## Candida albicans orf19.13170 – Mitochondrial 37S ribosomal protein MRP4

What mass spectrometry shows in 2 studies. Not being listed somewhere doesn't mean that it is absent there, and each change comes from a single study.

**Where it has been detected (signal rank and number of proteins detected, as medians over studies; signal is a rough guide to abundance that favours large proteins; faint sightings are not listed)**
  cultured cells | #870 of 3300 (1 study)
  bone marrow-derived macrophages (Mus musculus with Candida albicans) | #2900 of 9300 (1 study)

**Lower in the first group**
  Lee medium vs YNB minimal medium — Candida albicans SC5314 cells — 2.3× (n=4)